# Protein composition of decellularized pig stomach extracellular matrix hydrogel (1 to 185 of 555)

Pig stomach tissue was decellularized, and the remaining extracellular matrix was processed into a hydrogel meant to replace Matrigel for growing gastric and intestinal organoids. The hydrogel was then dissolved and digested, and the proteins were identified by mass spectrometry against a pig protein database. Decellularization removes most cells, but some intracellular material usually remains.

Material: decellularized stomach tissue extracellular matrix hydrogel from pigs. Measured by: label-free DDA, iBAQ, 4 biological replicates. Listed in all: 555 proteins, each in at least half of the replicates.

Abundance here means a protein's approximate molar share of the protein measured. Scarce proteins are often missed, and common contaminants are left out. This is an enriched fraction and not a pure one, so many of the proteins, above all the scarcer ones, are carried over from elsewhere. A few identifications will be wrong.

  ACTA2, Uncharacterized protein  24%
  DES, Desmin  8.9%
  MYL6, Myosin light polypeptide 6  8.3%
  MYL9, Myosin regulatory light polypeptide 9  8.2%
  MYH11, Myosin-11 isoform SM1B  6.5%
  TPM2, Uncharacterized protein  4.6%
  CNN1, Calponin-1  4.5%
  ACTB, Actin, cytoplasmic 1  2.4%
  DCN, Decorin  2.2%
  GAPDH, Glyceraldehyde-3-phosphate dehydrogenase  1.6%
  TPM1, Tropomyosin alpha-1 chain  1.4%
  CALD1, Caldesmon 1  1.4%
  A0A480M2V3, Collagen alpha-3(VI) chain isoform 4  1.1%
  H3-3A, Histone H3.3  1.1%
  P62802, Histone H4  1%
  ALDOA, Fructose-bisphosphate aldolase  0.99%
  HIST2H2AC, Histone H2A  0.95%
  COL1A1, Collagen type I alpha 1 chain  0.82%
  COL6A1, Collagen type VI alpha 1 chain  0.79%
  CSRP1, Uncharacterized protein  0.74%
  DPT, Dermatopontin  0.67%
  HIST1H1D, Histone H2B  0.65%
  HSPB1, Heat shock protein beta-1  0.56%
  FLNC, Filamin C  0.53%
  COL6A2, Collagen alpha-2(VI) chain isoform 2C2  0.52%
  BGN, Biglycan  0.48%
  ANXA2, Annexin A2  0.46%
  EEF1A, Elongation factor 1-alpha  0.45%
  HSPB6, SHSP domain-containing protein  0.44%
  TUBA1B, Tubulin alpha-1B chain  0.42%
  A0A480X8Q0, Tubulin beta chain  0.42%
  YWHAZ, 14_3_3 domain-containing protein  0.39%
  SYNPO2, PDZ domain-containing protein  0.39%
  FLNA, Filamin-A isoform 1  0.38%
  SMTN, Smoothelin  0.31%
  MDH2, Malate dehydrogenase, mitochondrial  0.29%
  SYNM, Synemin isoform A  0.29%
  FMOD, Fibromodulin  0.25%
  P01846, Ig lambda chain C region  0.25%
  PRELP, Prolargin  0.24%
  COL1A2, Fibrillar collagen NC1 domain-containing protein  0.22%
  COL14A1, Collagen type XIV alpha 1 chain  0.22%
  ASPN, Asporin  0.22%
  TAGLN, Transgelin  0.22%
  OGN, Uncharacterized protein  0.19%
  TUBB, Tubulin beta chain  0.18%
  TGFBI, Transforming growth factor-beta-induced protein ig-h3  0.17%
  ILK, Integrin linked kinase  0.16%
  A0A480J9N1, Myosin-11  0.16%
  MYL1, Uncharacterized protein  0.15%
  VIM, Vimentin  0.14%
  IDH2, Isocitrate dehydrogenase [NADP], mitochondrial  0.14%
  TINAGL1, Tubulointerstitial nephritis antigen-like isoform 1  0.14%
  ATP5MG, ATP synthase subunit  0.13%
  PDLIM7, Uncharacterized protein  0.13%
  CRYAB, Alpha-crystallin B chain  0.12%
  TPM4, Tropomyosin alpha-4 chain  0.12%
  PPIB, Peptidyl-prolyl cis-trans isomerase  0.11%
  SLC25A4, Uncharacterized protein  0.11%
  LMNA, Lamin isoform A  0.11%
  RPS14, 40S ribosomal protein S14  0.098%
  TGM2, Transglutaminase 2  0.096%
  PTMA, Prothymosin alpha  0.096%
  DSTN, Destrin  0.096%
  RPL22, Large ribosomal subunit protein eL22  0.095%
  A0A286ZHV7, Basement membrane-specific heparan sulfate proteoglycan core protein isoform b  0.093%
  LMOD1, Leiomodin-1  0.086%
  COL12A1, Uncharacterized protein  0.085%
  SERPINH1, SERPIN domain-containing protein  0.084%
  TPM3, Tropomyosin 3  0.08%
  SLC25A3, Phosphate carrier protein, mitochondrial isoform b  0.078%
  ATP5F1A, ATP synthase F(1) complex subunit alpha, mitochondrial  0.077%
  ATP5ME, ATP synthase F(0) complex subunit e, mitochondrial  0.077%
  YWHAB, Tyrosine 3-monooxygenase/tryptophan 5-monooxygenase activation protein beta  0.077%
  LAMC1, Uncharacterized protein  0.074%
  fhl1C, Four and a half LIM domains 1 protein, isoform C  0.073%
  IGHG, IgG heavy chain  0.072%
  TNC, Tenascin  0.071%
  PGB, Pepsin B  0.071%
  NID1, Nidogen 1  0.067%
  CFL1, Cofilin-1  0.066%
  RPS20, Small ribosomal subunit protein uS10  0.066%
  RPL23A, Ribosomal_L23eN domain-containing protein  0.066%
  LOC100510904, H15 domain-containing protein  0.063%
  COX6B, Cytochrome c oxidase subunit  0.062%
  ATP5MF, ATP synthase F(0) complex subunit f, mitochondrial  0.061%
  ATP5PO, ATP synthase peripheral stalk subunit OSCP, mitochondrial  0.061%
  MYLK, Myosin light chain kinase, smooth muscle  0.061%
  TNS1, Tensin-1 isoform X15  0.058%
  HIST1H1E, Histone cluster 1 H1 family member e  0.057%
  RPLP0, Large ribosomal subunit protein uL10  0.056%
  CKB, Creatine kinase B-type  0.055%
  CAVIN1, Caveolae-associated protein 1  0.055%
  VDAC2, Non-selective voltage-gated ion channel VDAC2  0.054%
  RPS11, Ribosomal protein S11  0.053%
  BANF1, Barrier to autointegration factor 1  0.053%
  COL15A1, Collagen alpha-1(XV) chain  0.052%
  VCL, Vinculin  0.052%
  MRLC2, Myosin light chain 12A  0.052%
  LYZ, Lysozyme C-1  0.051%
  YWHAE, 14_3_3 domain-containing protein  0.049%
  LAMB2, Uncharacterized protein  0.048%
  SORBS2, Sorbin and SH3 domain-containing protein 2  0.048%
  ATP5MD, ATP synthase membrane subunit DAPIT  0.047%
  RAC1, Uncharacterized protein  0.046%
  RPL8, Ribosomal_L2_C domain-containing protein  0.046%
  SLC25A6, ADP/ATP translocase 3  0.045%
  RPSA, Small ribosomal subunit protein uS2  0.044%
  CAMK2G, Calcium/calmodulin dependent protein kinase II gamma  0.044%
  GLIPR2, GLI pathogenesis related 2  0.044%
  RAP1A, Uncharacterized protein  0.042%
  PKM, Pyruvate kinase  0.042%
  GOT2, Aspartate aminotransferase, mitochondrial  0.042%
  SERPINF1, SERPIN domain-containing protein  0.042%
  CALM3, Uncharacterized protein  0.041%
  CHMP4B, Charged multivesicular body protein 4B  0.041%
  ALB, Albumin  0.041%
  LOC110259263, C-type lectin domain-containing protein  0.04%
  RSU1, Ras suppressor protein 1  0.04%
  RPS3, Small ribosomal subunit protein uS3  0.04%
  ACTG2, Uncharacterized protein  0.039%
  RPL12, Uncharacterized protein  0.038%
  RPS18, Small ribosomal subunit protein uS13  0.038%
  RPS27L, 40S ribosomal protein S27  0.038%
  RPL28, Ribosomal protein L28  0.038%
  FGB, Fibrinogen beta chain  0.037%
  MYO1C, Uncharacterized protein  0.037%
  RPS25, 40S ribosomal protein S25  0.037%
  LPP, LIM domain containing preferred translocation partner in lipoma  0.037%
  YWHAQ, Tyrosine 3-monooxygenase/tryptophan 5-monooxygenase activation protein theta  0.035%
  RPS12, Small ribosomal subunit protein eS12  0.035%
  A0A480TG75, Tubulin beta chain  0.034%
  SUCLG1, Succinate--CoA ligase [ADP/GDP-forming] subunit alpha, mitochondrial  0.034%
  RPS3A, 40S ribosomal protein S3a  0.034%
  EMILIN1, Elastin microfibril interfacer 1  0.034%
  RPL10A, Large ribosomal subunit protein uL1  0.033%
  HSD17B10, Hydroxysteroid 17-beta dehydrogenase 10  0.032%
  POSTN, Periostin  0.032%
  H2AFV, Histone H2A  0.031%
  NDUFA4, Mitochondrial NDUFA4  0.031%, detected in 3 of 4
  RPL5, Ribosomal_L18_c domain-containing protein  0.03%
  FYCO1, FYVE and coiled-coil domain containing 1  0.03%
  RPS16, Small ribosomal subunit protein uS9  0.03%
  A0A4X1VNU4, Myosin motor domain-containing protein  0.03%
  RPL17-C18orf32, RPL17-C18orf32 readthrough  0.03%
  CORO1C, Coronin  0.03%
  MYADM, Myeloid associated differentiation marker  0.029%
  TUFM, Elongation factor Tu  0.029%
  RPS4X, 40S ribosomal protein S4  0.028%
  UBA52, Ubiquitin-ribosomal protein eL40 fusion protein  0.028%
  RPL7A, 60S ribosomal protein L7a  0.028%
  COL5A2, Collagen type V alpha 2 chain  0.028%
  MFAP5, Microfibril associated protein 5  0.026%, detected in 3 of 4
  YWHAG, Tyrosine 3-monooxygenase/tryptophan 5-monooxygenase activation protein gamma  0.026%
  FGG, Fibrinogen gamma chain  0.026%
  RPL35A, Uncharacterized protein  0.026%
  COL5A1, Fibrillar collagen NC1 domain-containing protein  0.026%
  HADHA, Trifunctional enzyme subunit alpha, mitochondrial  0.025%
  HBA, Hemoglobin subunit alpha  0.025%, detected in 3 of 4
  TUBB6, Tubulin beta chain  0.024%
  RPL31, Large ribosomal subunit protein eL31  0.024%
  CAV1, Caveolin-1  0.024%, detected in 3 of 4
  RPS28, Small ribosomal subunit protein eS28  0.023%, detected in 3 of 4
  RPL37A, Uncharacterized protein  0.023%
  RPS8, 40S ribosomal protein S8  0.023%
  NID2, Uncharacterized protein  0.023%
  ITGB1, Integrin beta-1  0.023%
  BCAP31, B cell receptor associated protein 31  0.023%, detected in 3 of 4
  RPL13A, Large ribosomal subunit protein uL13  0.023%
  RPL18, Large ribosomal subunit protein eL18  0.022%
  ANXA1, Annexin A1  0.022%
  A0A480IPA8, Plectin isoform 1a  0.022%
  RRAS, RAS related  0.022%
  HSPB7, SHSP domain-containing protein  0.021%
  VWA1, von Willebrand factor A domain containing 1  0.021%
  A0A480LLL1, Tubulin beta chain  0.021%, detected in 3 of 4
  RPL27A, 60S ribosomal protein L27a  0.021%
  KRT18, Keratin 18  0.021%, detected in 3 of 4
  RPL24, Ribosomal protein L24  0.021%
  A0A287A1U5, 10 kDa heat shock protein, mitochondrial  0.021%
  SH3BGRL, SH3 domain-binding glutamic acid-rich-like protein  0.02%, detected in 3 of 4
  COX6C, Cytochrome c oxidase subunit 6C  0.02%
  ALDOC, Fructose-bisphosphate aldolase  0.02%
  GC, GC vitamin D binding protein  0.019%
  TLN1, Talin-1  0.019%

The most abundant proteins are smooth-muscle proteins: smooth-muscle actin, desmin, myosin-11 and calponin-1, with caldesmon and smoothelin further down. This indicates that much protein from the muscular wall of the stomach survived decellularization, so this is a crude matrix rather than pure ECM. Classic matrix components, including decorin, collagens VI and I, dermatopontin, biglycan and fibromodulin, rank below the leading smooth-muscle proteins, and histones are also prominent. The study's replicates include tissue batches from different sites of the same pig, not only separate animals.